Polar metabolites in mouse erythroleukemia (MEL) cells grown in high-folate medium

Mouse erythroleukemia (MEL) cells are Friend virus-transformed erythroid progenitors that can be induced to differentiate toward red blood cells. Here they were grown in RPMI containing 2,000 nM folic acid with a vehicle control, and polar metabolites were extracted in 80% methanol and measured by targeted HILIC LC-MS. This is the folate-replete reference condition of a study on how erythroid cells respond to folate shortage.

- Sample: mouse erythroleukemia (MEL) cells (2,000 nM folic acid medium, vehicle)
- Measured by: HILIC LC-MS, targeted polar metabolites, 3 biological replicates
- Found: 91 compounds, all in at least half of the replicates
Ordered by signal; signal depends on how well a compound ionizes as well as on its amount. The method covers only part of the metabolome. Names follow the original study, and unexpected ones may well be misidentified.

- Glycerophosphocholine
- Phosphocholine
- Proline
- Glutamine
- Glutathione
- Arginine
- Glutamic acid
- Asparagine
- 2-Hydroxyglutaric acid
- Citric acid
- Malic acid
- Leucine
- Pantothenic acid
- NAD+
- ATP
- Nicotinamide
- Alanine
- Tyrosine
- Methionine
- UTP
- Pyridoxine
- Hydroxyproline or 5-Aminolevulinic acid
- Glyceric acid
- Threonine
- UDP-GlcNAc
- Aspartic acid
- Carnitine
- beta-Alanine
- Fumaric acid
- Creatine
- Tryptophan
- Succinic acid
- 3-Methyl-2-oxopentanoic acid
- 5'-Methylthioadenosine
- Glycine
- CTP
- Argininosuccinic acid
- 2-Oxobutyric acid
- CAR 2:0
- Phenylalanine
- CAR 4:0
- Lipoic acid
- cis-Aconitic acid
- ADP
- 2-Oxoglutaric acid
- Glucose 6-phosphate
- Fructose 1,6-bisphosphate
- Fructose 6-phosphate or Glucose 1-phosphate
- Sedoheptulose 7-phosphate
- Lysine
- Acetyl-CoA
- CAR 3:0
- 3-Phosphoglyceric acid
- Glycineamide ribonucleotide
- N-Formylmethionine
- NADP+
- Pyruvic acid
- Coenzyme A
- Dihydroxyacetone phosphate
- PRPP
- IMP
- S-Adenosylhomocysteine
- Serine
- Phosphoenolpyruvic acid
- Taurine
- dCTP
- Hypoxanthine
- UDP
- AMP
- 6-Phosphogluconic acid
- CAR 5:0
- GDP
- 2,3-Bisphosphoglyceric acid
- dATP
- Hypotaurine
- Ribose 1-phosphate
- CDP-choline
- N-Acetylmethionine
- 2-Hydroxybutyric acid
- Malonyl-CoA
- Glycerol 3-phosphate
- Erythrose 4-phosphate
- UMP
- Carbamoylaspartic acid
- N-Acetylphenylalanine
- Quinolinic acid
- Folic acid
- Phosphoethanolamine
- Xanthine
- N-Acetylaspartic acid
- Xanthosine

Choline metabolites (glycerophosphocholine and phosphocholine) lead the list, followed by proline, glutamine, glutathione, arginine and glutamate. Peak areas also depend on how well each compound ionizes, so ranks between different metabolites are only a rough guide to their relative amounts.